## Schizosaccharomyces pombe Putative glutamine amidotransferase-like protein C13C5.04 (SPAC13C5.04)

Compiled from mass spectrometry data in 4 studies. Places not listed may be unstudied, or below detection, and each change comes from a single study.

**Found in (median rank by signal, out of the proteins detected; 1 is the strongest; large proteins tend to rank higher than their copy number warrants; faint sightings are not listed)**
cultured cells: no. 1300 of 2400 (2 studies, 720 to 1900)

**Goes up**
Schizosaccharomyces pombe whole-cell lysates | phosphate-free medium for 4 h vs before starvation | 3.2×
Schizosaccharomyces pombe whole-cell lysates | phosphate-free medium for 8 h vs before starvation | 6.5×
Schizosaccharomyces pombe whole-cell lysates | phosphate-free medium for 12 h vs before starvation | 7.3×
Schizosaccharomyces pombe whole-cell lysates | phosphate-free medium for 24 h vs before starvation | 8.4×
culture medium of Schizosaccharomyces pombe cells grown in defined synthetic medium for 12 h | phosphate starvation for 12 h vs phosphate-replete medium | 12× (n=3)